## Rattus norvegicus Dpep2 (Dipeptidase 2)

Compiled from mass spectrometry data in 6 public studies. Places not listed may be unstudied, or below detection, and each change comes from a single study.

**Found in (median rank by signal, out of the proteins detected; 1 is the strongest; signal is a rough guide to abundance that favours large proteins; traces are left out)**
blood	#390 of 1400 (1 study)
bronchoalveolar lavage fluid	#390 of 1100 (1 study)
biotube graft	#920 of 1600 (1 study)
lung	#4400 of 7600 (2 studies, 2800 to 6100)

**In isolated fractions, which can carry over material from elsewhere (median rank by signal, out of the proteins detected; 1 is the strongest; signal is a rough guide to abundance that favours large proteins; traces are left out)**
L6 myoblasts, membranes	#930 of 6200 (1 study)

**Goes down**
membrane-enriched fraction of rat L6 myoblast cell line differentiated into myotubes | 1 day of differentiation vs undifferentiated myoblasts | 2x (n=3)
membrane-enriched fraction of rat L6 myoblast cell line differentiated into myotubes | 3 days of differentiation vs undifferentiated myoblasts | 4.4x (n=3)
membrane-enriched fraction of rat L6 myoblast cell line differentiated into myotubes | 7-day myotubes vs undifferentiated myoblasts | 6.9x (n=3)